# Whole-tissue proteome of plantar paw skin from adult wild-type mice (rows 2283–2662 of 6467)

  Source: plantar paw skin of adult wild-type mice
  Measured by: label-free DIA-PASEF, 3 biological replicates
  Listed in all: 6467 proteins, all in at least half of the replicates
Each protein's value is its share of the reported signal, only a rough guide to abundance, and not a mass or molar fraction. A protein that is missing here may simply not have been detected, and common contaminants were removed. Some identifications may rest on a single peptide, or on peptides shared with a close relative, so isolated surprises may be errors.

Long-chain fatty acid transport protein 3 (Slc27a3) [O88561]: 62 ppm; Syndecan-4 (Sdc4) [O35988]: 62 ppm; Cathepsin Z (Ctsz) [Q9WUU7]: 62 ppm; Major facilitator superfamily domain-containing protein 10 (Mfsd10) [Q9D2V8]: 62 ppm; Paired amphipathic helix protein Sin3a (Sin3a) [Q60520]: 62 ppm; Protein phosphatase 1A (Ppm1a/Ppm1b) [P49443]: 62 ppm; Ubiquitin-fold modifier-conjugating enzyme 1 (Ufc1) [Q9CR09]: 61 ppm; WD repeat-containing protein 74 (Wdr74) [Q8VCG3]: 61 ppm; Lysophosphatidylcholine acyltransferase 2 (Lpcat2) [Q8BYI6]: 61 ppm; Leucyl-cystinyl aminopeptidase (Lnpep) [Q8C129]: 61 ppm; Splicing factor 45 (Rbm17) [Q8JZX4]: 61 ppm; Thrombospondin-3 (Thbs3) [Q05895]: 61 ppm; Caspase-8 (Casp8) [O89110]: 61 ppm; Vacuolar protein sorting-associated protein 51 homolog (Vps51) [Q3UVL4]: 61 ppm; GTP-binding protein 4 (Gtpbp4) [Q99ME9]: 61 ppm; Myeloperoxidase (Mpo) [P11247]: 61 ppm; Conserved oligomeric Golgi complex subunit 7 (Cog7) [Q3UM29]: 61 ppm; Zinc finger CCCH domain-containing protein 11A (Zc3h11a) [Q6NZF1]: 61 ppm; Protein SON (Son) [Q9QX47]: 61 ppm; Probable phospholipid-transporting ATPase IIA (Atp9a) [O70228]: 61 ppm; Paralemmin-1 (Palm) [Q9Z0P4]: 61 ppm; WD40 repeat-containing protein SMU1 (Smu1) [Q3UKJ7]: 61 ppm; Actin-related protein 10 (Actr10) [Q9QZB7]: 61 ppm; Outer mitochondrial transmembrane helix translocase (Atad1) [Q9D5T0]: 61 ppm; Vacuolar protein-sorting-associated protein 36 (Vps36) [Q91XD6]: 61 ppm; SEC14-like protein 2 (Sec14l2) [Q99J08]: 61 ppm; Syntaxin-7 (Stx7) [O70439]: 61 ppm.
Transmembrane protein 33 (Tmem33) [Q9CR67]: 61 ppm; Sorting and assembly machinery component 50 homolog (Samm50) [Q8BGH2]: 60 ppm; Protein PRRC2C (Prrc2c) [Q3TLH4]: 60 ppm; DnaJ homolog subfamily C member 5 (Dnajc5) [P60904]: 60 ppm; RNA-binding protein FXR1 (Fxr1) [Q61584]: 60 ppm; Prolyl 4-hydroxylase subunit alpha-2 (P4ha2) [Q60716]: 60 ppm; Protein HTATIP2 (Htatip2) [Q9Z2G9]: 60 ppm; Mechanosensitive cation channel TMEM63A (Tmem63a) [Q91YT8]: 60 ppm; Developmentally-regulated GTP-binding protein 1 (Drg1) [P32233]: 60 ppm; Dynamin-like GTPase OPA1, mitochondrial (Opa1) [P58281]: 60 ppm; Nuclear factor of activated T-cells 5 (Nfat5) [Q9WV30]: 60 ppm; UDP-N-acetylhexosamine pyrophosphorylase-like protein 1 (Uap1l1) [Q3TW96]: 60 ppm; Ras-related protein Rab-21 (Rab21) [P35282]: 60 ppm; NIF3-like protein 1 (Nif3l1) [Q9EQ80]: 60 ppm; Microtubule-associated protein 1B (Map1b) [P14873]: 60 ppm; Protein kinase C delta type (Prkcd) [P28867]: 60 ppm; Exosome complex component RRP45 (Exosc9) [Q9JHI7]: 60 ppm; Hepatocyte growth factor-regulated tyrosine kinase substrate (Hgs) [Q99LI8]: 60 ppm; Mitogen-activated protein kinase kinase kinase 3 (Map3k3) [Q61084]: 60 ppm; Serine/threonine-protein phosphatase 4 regulatory subunit 1 (Ppp4r1) [Q8K2V1]: 60 ppm; Deubiquitinase OTUD6B (Otud6b) [Q8K2H2]: 60 ppm; Prostacyclin synthase (Ptgis) [O35074]: 60 ppm; Serine/threonine-protein phosphatase 2A 56 kDa regulatory subunit alpha isoform (Ppp2r5a) [Q6PD03]: 60 ppm; IgG receptor FcRn large subunit p51 (Fcgrt) [Q61559]: 60 ppm; Enhancer of mRNA-decapping protein 4 (Edc4) [Q3UJB9]: 60 ppm; Caspase-3 (Casp3) [P70677]: 60 ppm; Keratocan (Kera) [O35367]: 60 ppm.
General transcription factor IIF subunit 2 (Gtf2f2) [Q8R0A0]: 60 ppm; Cysteine sulfinic acid decarboxylase (Csad) [Q9DBE0]: 59 ppm; Cyclin-dependent kinase 7 (Cdk7) [Q03147]: 59 ppm; Lambda-crystallin homolog (Cryl1) [Q99KP3]: 59 ppm; Lysozyme C-2 (Lyz2) [P08905]: 59 ppm; La-related protein 4B (Larp4b) [Q6A0A2]: 59 ppm; Exosome complex component RRP43 (Exosc8) [Q9D753]: 59 ppm; Myotubularin-related protein 5 (Sbf1) [Q6ZPE2]: 59 ppm; Endoplasmic reticulum membrane protein complex subunit 7 (Emc7) [Q9EP72]: 59 ppm; 2-aminoethanethiol dioxygenase (Ado) [Q6PDY2]: 59 ppm; ADP-ribosylation factor-like protein 1 (Arl1) [P61211]: 59 ppm; DNA (cytosine-5)-methyltransferase 1 (Dnmt1) [P13864]: 59 ppm; ER membrane protein complex subunit 8 (Emc8) [O70378]: 59 ppm; Methylosome protein WDR77 (Wdr77) [Q99J09]: 59 ppm; Cytoglobin (Cygb) [Q9CX80]: 59 ppm; ATP-dependent RNA helicase DDX18 (Ddx18) [Q8K363]: 59 ppm; Acyl-coenzyme A thioesterase 2, mitochondrial (Acot2) [Q9QYR9]: 59 ppm; ORM1-like protein 3 (Ormdl3) [Q9CPZ6]: 59 ppm; H/ACA ribonucleoprotein complex subunit 1 (Gar1) [Q9CY66]: 59 ppm; Interferon-activable protein 202 (Ifi202) [Q9R002]: 59 ppm; Importin-4 (Ipo4) [Q8VI75]: 59 ppm; Electrogenic aspartate/glutamate antiporter SLC25A13, mitochondrial (Slc25a13) [Q9QXX4]: 59 ppm; Aquaporin-5 (Aqp5) [Q9WTY4]: 59 ppm; OCIA domain-containing protein 1 (Ociad1) [Q9CRD0]: 59 ppm; Cathepsin S (Ctss) [O70370]: 59 ppm; Trophoblast glycoprotein (Tpbg) [Q9Z0L0]: 59 ppm; E3 ubiquitin-protein ligase RNF114 (Rnf114) [Q9ET26]: 59 ppm.
V-type proton ATPase subunit F (Atp6v1f) [Q9D1K2]: 59 ppm; Calcineurin B homologous protein 1 (Chp1) [P61022]: 59 ppm; Charged multivesicular body protein 1B1 (Chmp1b1/Chmp1b2) [Q99LU0]: 59 ppm; Volume-regulated anion channel subunit LRRC8A (Lrrc8a) [Q80WG5]: 59 ppm; Ubiquitin-protein ligase E3C (Ube3c) [Q80U95]: 59 ppm; Large proline-rich protein BAG6 (Bag6) [Q9Z1R2]: 59 ppm; Deoxyribose-phosphate aldolase (Dera) [Q91YP3]: 59 ppm; Importin subunit alpha-1 (Kpna2) [P52293]: 59 ppm; Selenocysteine-specific elongation factor (Eefsec) [Q9JHW4]: 59 ppm; WD repeat-containing protein 5 (Wdr5) [P61965]: 58 ppm; Ribosomal protein S6 kinase alpha-1 (Rps6ka1) [P18653]: 58 ppm; Protein arginine N-methyltransferase 5 (Prmt5) [Q8CIG8]: 58 ppm; Aspartyl/asparaginyl beta-hydroxylase (Asph) [Q8BSY0]: 58 ppm; Nucleoporin NUP188 (Nup188) [Q6ZQH8]: 58 ppm; Transcription elongation regulator 1 (Tcerg1) [Q8CGF7]: 58 ppm; Claudin-4 (Cldn4) [O35054]: 58 ppm; SWI/SNF-related matrix-associated actin-dependent regulator of chromatin subfamily B member 1 (Smarcb1) [Q9Z0H3]: 58 ppm; DNA-directed RNA polymerase II subunit RPB3 (Polr2c) [P97760]: 58 ppm; Monoacylglycerol lipase ABHD6 (Abhd6) [Q8R2Y0]: 58 ppm; N-alpha-acetyltransferase 10 (Naa10) [Q9QY36]: 58 ppm; Serine/threonine-protein phosphatase 2A 56 kDa regulatory subunit gamma isoform (Ppp2r5c) [Q60996]: 58 ppm; Ryanodine receptor 1 (Ryr1) [E9PZQ0]: 58 ppm; Aldehyde dehydrogenase family 3 member A2 (Aldh3a2) [P47740]: 58 ppm; Ras-related protein Rab-24 (Rab24) [P35290]: 58 ppm; Lipoamide acyltransferase component of branched-chain alpha-keto acid dehydrogenase complex, mitochondrial (Dbt) [P53395]: 58 ppm; FAS-associated factor 1 (Faf1) [P54731]: 58 ppm; Myotubularin-related protein 12 (Mtmr12) [Q80TA6]: 58 ppm.
Deoxyribonuclease-1-like 2 (Dnase1l2) [Q9D1G0]: 58 ppm; Cysteine-rich tail protein 1 (Cysrt1) [Q9D1E4]: 58 ppm; Eosinophil cationic protein 1 (Ear1/Ear2) [P97426]: 58 ppm; Nuclear RNA export factor 1 (Nxf1) [Q99JX7]: 58 ppm; AP-3 complex subunit delta-1 (Ap3d1) [O54774]: 58 ppm; Fibroblast growth factor-binding protein 1 (Fgfbp1) [O70514]: 58 ppm; Paraspeckle component 1 (Pspc1) [Q8R326]: 58 ppm; Ribosomal protein S6 kinase alpha-4 (Rps6ka4) [Q9Z2B9]: 58 ppm; CYFIP-related Rac1 interactor B (Cyrib) [Q921M7]: 58 ppm; Ubiquitin-like modifier-activating enzyme ATG7 (Atg7) [Q9D906]: 58 ppm; Immunoglobulin superfamily member 8 (Igsf8) [Q8R366]: 58 ppm; DNA-directed RNA polymerases I and III subunit RPAC1 (Polr1c) [P52432]: 58 ppm; Prostaglandin G/H synthase 1 (Ptgs1) [P22437]: 58 ppm; Integrin alpha-5 (Itga5) [P11688]: 58 ppm; Mannose-binding protein A (Mbl1) [P39039]: 57 ppm; Acylglycerol kinase, mitochondrial (Agk) [Q9ESW4]: 57 ppm; RalA-binding protein 1 (Ralbp1) [Q62172]: 57 ppm; Serine/threonine-protein kinase WNK1 (Wnk1) [P83741]: 57 ppm; Exocyst complex component 4 (Exoc4) [O35382]: 57 ppm; Ubiquitin carboxyl-terminal hydrolase 10 (Usp10) [P52479]: 57 ppm; Citramalyl-CoA lyase, mitochondrial (Clybl) [Q8R4N0]: 57 ppm; DCC-interacting protein 13-beta (Appl2) [Q8K3G9]: 57 ppm; Nucleoredoxin (Nxn) [P97346]: 57 ppm; PEST proteolytic signal-containing nuclear protein (Pcnp) [Q6P8I4]: 57 ppm; A-kinase anchor protein 12 (Akap12) [Q9WTQ5]: 57 ppm; Leucine-rich PPR motif-containing protein, mitochondrial (Lrpprc) [Q6PB66]: 57 ppm; Golgi resident protein GCP60 (Acbd3) [Q8BMP6]: 57 ppm.
Transformer-2 protein homolog alpha (Tra2a) [Q6PFR5]: 57 ppm; Cdc42-interacting protein 4 (Trip10) [Q8CJ53]: 57 ppm; Nesprin-3 (Syne3) [Q4FZC9]: 57 ppm; Ddx58: 57 ppm; Protein PBDC1 (Pbdc1) [Q9D0B6]: 57 ppm; Metalloreductase STEAP3 (Steap3) [Q8CI59]: 57 ppm; Thioredoxin domain-containing protein 9 (Txndc9) [Q9CQ79]: 57 ppm; Leucine-rich repeat flightless-interacting protein 1 (Lrrfip1) [Q3UZ39]: 57 ppm; Golgin subfamily A member 7 (Golga7) [Q91W53]: 57 ppm; Histone deacetylase 2 (Hdac2) [P70288]: 57 ppm; Inter-alpha-trypsin inhibitor heavy chain H3 (Itih3) [Q61704]: 57 ppm; THO complex subunit 2 (Thoc2) [B1AZI6]: 57 ppm; HBS1-like protein (Hbs1l) [Q69ZS7]: 57 ppm; Guanine nucleotide-exchange factor SEC12 (Preb) [Q9WUQ2]: 57 ppm; Rab3 GTPase-activating protein non-catalytic subunit (Rab3gap2) [Q8BMG7]: 57 ppm; Acyl-CoA dehydrogenase family member 11 (Acad11) [Q80XL6]: 57 ppm; Glycerol kinase 5 (Gk5) [Q8BX05]: 57 ppm; Serine/threonine-protein phosphatase PGAM5, mitochondrial (Pgam5) [Q8BX10]: 57 ppm; Protein phosphatase inhibitor 2 (Ppp1r2) [Q9DCL8]: 57 ppm; Tubulin alpha-3 chain (Tuba3a) [P05214]: 57 ppm; Tuftelin-interacting protein 11 (Tfip11) [Q9ERA6]: 57 ppm; Glycogen synthase kinase-3 beta (Gsk3b) [Q9WV60]: 57 ppm; Quinone oxidoreductase-like protein 1 (Cryzl1) [Q921W4]: 56 ppm; Ubiquitin-protein ligase E3A (Ube3a) [O08759]: 56 ppm; Exportin-7 (Xpo7) [Q9EPK7]: 56 ppm; Deoxyguanosine kinase, mitochondrial (Dguok) [Q9QX60]: 56 ppm; Splicing factor 3A subunit 2 (Sf3a2) [Q62203]: 56 ppm.
U4/U6.U5 tri-snRNP-associated protein 1 (Sart1) [Q9Z315]: 56 ppm; Cytoplasmic tRNA 2-thiolation protein 2 (Ctu2) [Q3U308]: 56 ppm; Host cell factor 1 (Hcfc1) [Q61191]: 56 ppm; Haptoglobin (Hp) [Q61646]: 56 ppm, detected in 2 of 3; Transgelin-3 (Tagln3) [Q9R1Q8]: 56 ppm; Platelet glycoprotein 4 (Cd36) [Q08857]: 56 ppm; Complement component C8 gamma chain (C8g) [Q8VCG4]: 56 ppm; Protein FAM83G (Fam83g) [Q5SWY7]: 56 ppm; Casein kinase I isoform delta (Csnk1d/Csnk1e) [Q9DC28]: 56 ppm; Coiled-coil domain-containing protein 9 (Ccdc9) [Q8VC31]: 56 ppm; DNA-directed RNA polymerases I, II, and III subunit RPABC1 (Polr2e) [Q80UW8]: 56 ppm; Retinol dehydrogenase 12 (Rdh12) [Q8BYK4]: 56 ppm; Golgi phosphoprotein 3 (Golph3) [Q9CRA5]: 56 ppm; Rho-associated protein kinase 1 (Rock1/Rock2) [P70335]: 56 ppm; Ras-related protein Rab-38 (Rab38) [Q8QZZ8]: 56 ppm; Mannose-1-phosphate guanylyltransferase regulatory subunit alpha (Gmppa) [Q922H4]: 56 ppm; Fermitin family homolog 2 (Fermt2) [Q8CIB5]: 56 ppm; Long-chain-fatty-acid--CoA ligase 4 (Acsl4) [Q9QUJ7]: 56 ppm; E3 ubiquitin-protein ligase HECTD1 (Hectd1) [Q69ZR2]: 56 ppm; Acylamino-acid-releasing enzyme (Apeh) [Q8R146]: 56 ppm; Alpha-2-macroglobulin receptor-associated protein (Lrpap1) [P55302]: 56 ppm; Carnitine O-palmitoyltransferase 2, mitochondrial (Cpt2) [P52825]: 56 ppm; Protein MON2 homolog (Mon2) [Q80TL7]: 55 ppm; BMP-2-inducible protein kinase (Bmp2k) [Q91Z96]: 55 ppm; Endoplasmic reticulum-Golgi intermediate compartment protein 1 (Ergic1) [Q9DC16]: 55 ppm; Adaptin ear-binding coat-associated protein 2 (Necap2) [Q9D1J1]: 55 ppm; Translocon-associated protein subunit beta (Ssr2) [Q9CPW5]: 55 ppm, detected in 2 of 3.
Cartilage-associated protein (Crtap) [Q9CYD3]: 55 ppm; Ribonucleoside-diphosphate reductase large subunit (Rrm1) [P07742]: 55 ppm; Selenoprotein F (Selenof) [Q9ERR7]: 55 ppm; Annexin A9 (Anxa9) [Q9JHQ0]: 55 ppm; Ubiquitin-conjugating enzyme E2 Z (Ube2z) [Q3UE37]: 55 ppm; Nucleoside diphosphate kinase 3 (Nme3) [Q9WV85]: 55 ppm; Serine beta-lactamase-like protein LACTB, mitochondrial (Lactb) [Q9EP89]: 55 ppm; Bifunctional coenzyme A synthase (Coasy) [Q9DBL7]: 55 ppm; Neuronal membrane glycoprotein M6-a (Gpm6a) [P35802]: 55 ppm; Exosome RNA helicase MTR4 (Mtrex) [Q9CZU3]: 55 ppm; Importin subunit alpha-7 (Kpna6) [O35345]: 55 ppm; Protein YIF1B (Yif1b) [Q9CX30]: 55 ppm; Serine/threonine-protein kinase RIO3 (Riok3) [Q9DBU3]: 55 ppm; Brefeldin A-inhibited guanine nucleotide-exchange protein 1 (Arfgef1/Arfgef2) [G3X9K3]: 55 ppm; TBC1 domain family member 15 (Tbc1d15) [Q9CXF4]: 55 ppm; ATP synthase F(0) complex subunit e, mitochondrial (Atp5me) [Q06185]: 55 ppm; Neudesin (Nenf) [Q9CQ45]: 55 ppm; Protein CDV3 (Cdv3) [Q4VAA2]: 55 ppm; Rho guanine nucleotide exchange factor 5 (Arhgef5) [E9Q7D5]: 55 ppm; Apolipoprotein C-III (Apoc3) [P33622]: 55 ppm; C-type lectin domain family 10 member A (Clec10a) [P49300]: 55 ppm; Exocyst complex component 1 (Exoc1) [Q8R3S6]: 55 ppm; Heat shock 70 kDa protein 13 (Hspa13) [Q8BM72]: 55 ppm; Myeloid-associated differentiation marker (Myadm) [O35682]: 55 ppm; Tyrosine-protein phosphatase non-receptor type 1 (Ptpn1) [P35821]: 55 ppm; Homer protein homolog 2 (Homer2) [Q9QWW1]: 55 ppm; 2-iminobutanoate/2-iminopropanoate deaminase (Rida) [P52760]: 55 ppm.
ADP-ribose glycohydrolase MACROD1 (Macrod1) [Q922B1]: 55 ppm; Solute carrier family 35 member F6 (Slc35f6) [Q8VE96]: 55 ppm; Zinc finger CCCH domain-containing protein 15 (Zc3h15) [Q3TIV5]: 54 ppm; Ankyrin-2 (Ank2) [Q8C8R3]: 54 ppm; Charged multivesicular body protein 5 (Chmp5) [Q9D7S9]: 54 ppm; SWI/SNF-related matrix-associated actin-dependent regulator of chromatin subfamily D member 2 (Smarcd2) [Q99JR8]: 54 ppm; WD repeat-containing protein 11 (Wdr11) [Q8K1X1]: 54 ppm; Rho guanine nucleotide exchange factor TIAM1 (Tiam1) [Q60610]: 54 ppm; Magnesium-dependent phosphatase 1 (Mdp1) [Q9D967]: 54 ppm; Peptidyl-prolyl cis-trans isomerase FKBP7 (Fkbp7) [O54998]: 54 ppm; TRIO and F-actin-binding protein (Triobp) [Q99KW3]: 54 ppm; Integrin beta-2 (Itgb2) [P11835]: 54 ppm; Vacuolar protein sorting-associated protein 26C (Vps26c) [O35075]: 54 ppm; PC4 and SFRS1-interacting protein (Psip1) [Q99JF8]: 54 ppm; Peroxisomal N(1)-acetyl-spermine/spermidine oxidase (Paox) [Q8C0L6]: 54 ppm; Ig heavy chain V region 1-62-3 (Ighv1-62-3/Ighv1-72) [P01754]: 54 ppm; Echinoderm microtubule-associated protein-like 4 (Eml4) [Q3UMY5]: 54 ppm; Cyclin-dependent kinase 6 (Cdk6) [Q64261]: 54 ppm; Pre-mRNA-processing factor 6 (Prpf6) [Q91YR7]: 54 ppm; Serine/threonine-protein phosphatase 2A 65 kDa regulatory subunit A beta isoform (Ppp2r1b) [Q7TNP2]: 54 ppm; Isobutyryl-CoA dehydrogenase, mitochondrial (Acad8) [Q9D7B6]: 54 ppm; Transmembrane 9 superfamily member 4 (Tm9sf4) [Q8BH24]: 54 ppm; Choline transporter-like protein 2 (Slc44a2) [Q8BY89]: 54 ppm; Elongator complex protein 1 (Elp1) [Q7TT37]: 54 ppm; Cell cycle and apoptosis regulator protein 2 (Ccar2) [Q8VDP4]: 54 ppm; Growth factor receptor-bound protein 2 (Grb2) [Q60631]: 54 ppm; RNA helicase aquarius (Aqr) [Q8CFQ3]: 54 ppm.
Serine/threonine-protein kinase VRK1 (Vrk1) [Q80X41]: 54 ppm; Ubiquitin-like domain-containing CTD phosphatase 1 (Ublcp1) [Q8BGR9]: 54 ppm; Disks large homolog 1 (Dlg1) [Q811D0]: 54 ppm; Elongator complex protein 2 (Elp2) [Q91WG4]: 54 ppm; Glycine amidinotransferase, mitochondrial (Gatm) [Q9D964]: 54 ppm; Carnosine N-methyltransferase (Carnmt1) [Q80UY1]: 54 ppm; DnaJ homolog subfamily A member 3, mitochondrial (Dnaja3) [Q99M87]: 54 ppm; Inter alpha-trypsin inhibitor, heavy chain 4 (Itih4) [A6X935]: 54 ppm; Endophilin-B2 (Sh3glb2) [Q8R3V5]: 54 ppm; Extended synaptotagmin-2 (Esyt2) [Q3TZZ7]: 54 ppm; Trans-Golgi network integral membrane protein 1 (Tgoln1) [Q62313]: 54 ppm; UDP-glucose 4-epimerase (Gale) [Q8R059]: 54 ppm; Rab-like protein 6 (Rabl6) [Q5U3K5]: 54 ppm; Pachytene checkpoint protein 2 homolog (Trip13) [Q3UA06]: 54 ppm; Tropomodulin-4 (Tmod4) [Q9JLH8]: 53 ppm, detected in 2 of 3; ATP-dependent RNA helicase DDX42 (Ddx42) [Q810A7]: 53 ppm; Striatin-4 (Strn4) [P58404]: 53 ppm; Far upstream element-binding protein 1 (Fubp1) [Q91WJ8]: 53 ppm; DNA topoisomerase 3-beta-1 (Top3b) [Q9Z321]: 53 ppm; Calcium uniporter protein, mitochondrial (Mcu) [Q3UMR5]: 53 ppm; Replication protein A 70 kDa DNA-binding subunit (Rpa1) [Q8VEE4]: 53 ppm; Dolichyl-phosphate beta-glucosyltransferase (Alg5) [Q9DB25]: 53 ppm; Caveolin-2 (Cav2) [Q9WVC3]: 53 ppm; Four and a half LIM domains protein 2 (Fhl2) [O70433]: 53 ppm; START domain-containing protein 10 (Stard10) [Q9JMD3]: 53 ppm; Forkhead box protein J2 (Foxj2) [Q9ES18]: 53 ppm; Talin-2 (Tln2) [Q71LX4]: 53 ppm.
Interleukin-1 receptor accessory protein (Il1rap) [Q61730]: 53 ppm; SWI/SNF-related matrix-associated actin-dependent regulator of chromatin subfamily A member 4 (Smarca4) [Q3TKT4]: 53 ppm; Rho GTPase-activating protein 17 (Arhgap17) [Q3UIA2]: 53 ppm; KH domain-containing RNA-binding protein QKI (Qki) [Q9QYS9]: 53 ppm; Serine/threonine-protein phosphatase 6 catalytic subunit (Ppp6c) [Q9CQR6]: 53 ppm; Transducin beta-like protein 2 (Tbl2) [Q9R099]: 53 ppm; Tetratricopeptide repeat protein 39B (Ttc39b) [Q8BYY4]: 53 ppm; Hyaluronan synthase 1 (Has1) [Q61647]: 53 ppm, detected in 2 of 3; Mevalonate kinase (Mvk) [Q9R008]: 53 ppm; Tripeptidyl-peptidase 1 (Tpp1) [O89023]: 53 ppm; Rabankyrin-5 (Ankfy1) [Q810B6]: 53 ppm; Sickle tail protein (Skt) [A2AQ25]: 53 ppm; Procollagen galactosyltransferase 1 (Colgalt1) [Q8K297]: 53 ppm; Serine hydrolase RBBP9 (Rbbp9) [O88851]: 53 ppm; Tyrosine-protein kinase HCK (Hck) [P08103]: 53 ppm; Protein sel-1 homolog 1 (Sel1l) [Q9Z2G6]: 53 ppm; Negative elongation factor D (Nelfcd) [Q922L6]: 53 ppm; Proteasome subunit beta type-8 (Psmb8) [P28063]: 53 ppm; Astrocytic phosphoprotein PEA-15 (Pea15) [Q62048]: 52 ppm; Ubiquitin carboxyl-terminal hydrolase 39 (Usp39) [Q3TIX9]: 52 ppm; Exosome complex exonuclease RRP44 (Dis3) [Q9CSH3]: 52 ppm; NADH dehydrogenase [ubiquinone] 1 alpha subcomplex assembly factor 2 (Ndufaf2) [Q59J78]: 52 ppm; Specifically androgen-regulated gene protein (Sarg) [Q8BI29]: 52 ppm; Ran-binding protein 3 (Ranbp3) [Q9CT10]: 52 ppm; 5'-AMP-activated protein kinase catalytic subunit alpha-1 (Prkaa1) [Q5EG47]: 52 ppm; ER membrane protein complex subunit 4 (Emc4) [Q9CZX9]: 52 ppm; Tubulin-specific chaperone D (Tbcd) [Q8BYA0]: 52 ppm.
Neural cell adhesion molecule L1-like protein (Chl1) [P70232]: 52 ppm; DNA replication licensing factor MCM6 (Mcm6) [P97311]: 52 ppm; Mitochondrial-processing peptidase subunit alpha (Pmpca) [Q9DC61]: 52 ppm; Transmembrane protein 19 (Tmem19) [Q91W52]: 52 ppm; Flap endonuclease 1 (Fen1) [P39749]: 52 ppm; NHP2-like protein 1 (Snu13) [Q9D0T1]: 52 ppm; Adenosine deaminase (Ada) [P03958]: 52 ppm; Peroxisomal membrane protein PEX14 (Pex14) [Q9R0A0]: 52 ppm; Eukaryotic elongation factor 2 kinase (Eef2k) [O08796]: 52 ppm; Glutaminase kidney isoform, mitochondrial (Gls) [D3Z7P3]: 52 ppm; Protein scribble homolog (Scrib) [Q80U72]: 52 ppm; Ubiquitin thioesterase OTU1 (Yod1) [Q8CB27]: 52 ppm; Fumarylacetoacetase (Fah) [P35505]: 52 ppm; Ribonucleoside-diphosphate reductase subunit M2 (Rrm2) [P11157]: 52 ppm; Protein PML (Pml) [Q60953]: 52 ppm; N-acetylgalactosamine kinase (Galk2) [Q68FH4]: 52 ppm; Transmembrane 9 superfamily member 3 (Tm9sf3) [Q9ET30]: 52 ppm; Sphingomyelin phosphodiesterase 3 (Smpd3) [Q9JJY3]: 52 ppm; Arf-GAP with Rho-GAP domain, ANK repeat and PH domain-containing protein 1 (Arap1) [Q4LDD4]: 52 ppm; Retroelement silencing factor 1 (Resf1) [Q5DTW7]: 52 ppm; Zinc finger matrin-type protein 2 (Zmat2) [Q9CPW7]: 52 ppm; Atad3: 52 ppm; Ras-related protein Rab-32 (Rab32) [Q9CZE3]: 52 ppm; ADP-ribosylation factor-binding protein GGA1 (Gga1) [Q8R0H9]: 52 ppm; Glycogen [starch] synthase, muscle (Gys1) [Q9Z1E4]: 52 ppm; Paired mesoderm homeobox protein 1 (Prrx1) [P63013]: 51 ppm; Leukocyte receptor cluster member 8 homolog (Leng8) [Q8CBY3]: 51 ppm.
5-hydroxymethyl-dUMP N-hydrolase (Dnph1) [Q80VJ3]: 51 ppm; Cytokine-like nuclear factor N-PAC (Glyr1) [Q922P9]: 51 ppm; FERM, ARHGEF and pleckstrin domain-containing protein 2 (Farp2) [Q91VS8]: 51 ppm; Protein Z-dependent protease inhibitor (Serpina10) [Q8R121]: 51 ppm; Glycerol kinase (Gk) [Q64516]: 51 ppm; DNA-directed RNA polymerases I, II, and III subunit RPABC3 (Polr2h) [Q923G2]: 51 ppm; Calcineurin subunit B type 1 (Ppp3r1) [Q63810]: 51 ppm; Delta-sarcoglycan (Sgcd) [P82347]: 51 ppm; VWFA and cache domain-containing protein 1 (Cachd1) [Q6PDJ1]: 51 ppm; Peptidyl-prolyl cis-trans isomerase G (Ppig) [A2AR02]: 51 ppm; Huntingtin-interacting protein 1 (Hip1) [Q8VD75]: 51 ppm; E3 UFM1-protein ligase 1 (Ufl1) [Q8CCJ3]: 51 ppm; Palmitoyl-protein thioesterase 1 (Ppt1) [O88531]: 51 ppm; Signal peptidase complex subunit 2 (Spcs2) [Q9CYN2]: 51 ppm; E3 ubiquitin-protein ligase BRE1A (Rnf20) [Q5DTM8]: 51 ppm; Band 4.1-like protein 3 (Epb41l3) [Q9WV92]: 51 ppm; GA-binding protein alpha chain (Gabpa) [Q00422]: 51 ppm; Translocation protein SEC62 (Sec62) [Q8BU14]: 51 ppm; Sorting nexin-18 (Snx18) [Q91ZR2]: 51 ppm; Ubiquitin-conjugating enzyme E2 R2 (Ube2r2) [Q6ZWZ2]: 51 ppm; Nesprin-2 (Syne2) [Q6ZWQ0]: 51 ppm; Quinone oxidoreductase (Cryz) [P47199]: 51 ppm; Elongation factor Ts, mitochondrial (Tsfm) [Q9CZR8]: 51 ppm; Prolyl 4-hydroxylase subunit alpha-1 (P4ha1) [Q60715]: 51 ppm; Calcium uptake protein 2, mitochondrial (Micu2) [Q8CD10]: 51 ppm; Partitioning defective 3 homolog (Pard3) [Q99NH2]: 51 ppm; Protein RUFY3 (Rufy3) [Q9D394]: 51 ppm.
Protein argonaute-1 (Ago1/Ago2) [Q8CJG1]: 51 ppm; Protein-lysine 6-oxidase (Lox) [P28301]: 51 ppm; Xin actin-binding repeat-containing protein 2 (Xirp2) [Q4U4S6]: 51 ppm; Sister chromatid cohesion protein PDS5 homolog A (Pds5a) [Q6A026]: 50 ppm; Major prion protein (Prnp) [P04925]: 50 ppm; Angiopoietin-related protein 2 (Angptl2) [Q9R045]: 50 ppm; Dynactin subunit 5 (Dctn5) [Q9QZB9]: 50 ppm; Mannose-6-phosphate isomerase (Mpi) [Q924M7]: 50 ppm; Obscurin (Obscn) [A2AAJ9]: 50 ppm; Phagosome assembly factor 1 (Phaf1) [Q922R1]: 50 ppm; Gap junction beta-3 protein (Gjb3) [P28231]: 50 ppm; Active breakpoint cluster region-related protein (Abr) [Q5SSL4]: 50 ppm; E3 ubiquitin-protein transferase MAEA (Maea) [Q4VC33]: 50 ppm; GRIP1-associated protein 1 (Gripap1) [Q8VD04]: 50 ppm; mRNA turnover protein 4 homolog (Mrto4) [Q9D0I8]: 50 ppm; Mitochondrial-processing peptidase subunit beta (Pmpcb) [Q9CXT8]: 50 ppm; Protein kinase C and casein kinase II substrate protein 3 (Pacsin3) [Q99JB8]: 50 ppm; Glucose 1,6-bisphosphate synthase (Pgm2l1) [Q8CAA7]: 50 ppm; Carbonic anhydrase 6 (Ca6) [P18761]: 50 ppm; WW domain-binding protein 11 (Wbp11) [Q923D5]: 50 ppm; Vacuole membrane protein 1 (Vmp1) [Q99KU0]: 50 ppm; Catenin alpha-2 (Ctnna2) [Q61301]: 50 ppm; Nuclear pore complex protein Nup54 (Nup54) [Q8BTS4]: 50 ppm; E3 ubiquitin-protein ligase synoviolin (Syvn1) [Q9DBY1]: 50 ppm; Lipopolysaccharide-responsive and beige-like anchor protein (Lrba) [Q9ESE1]: 50 ppm; Protein phosphatase methylesterase 1 (Ppme1) [Q8BVQ5]: 50 ppm; Inhibitor of nuclear factor kappa-B kinase-interacting protein (Ikbip) [Q9DBZ1]: 50 ppm.
Isoamyl acetate-hydrolyzing esterase 1 homolog (Iah1) [Q9DB29]: 50 ppm; U5 small nuclear ribonucleoprotein 40 kDa protein (Snrnp40) [Q6PE01]: 50 ppm.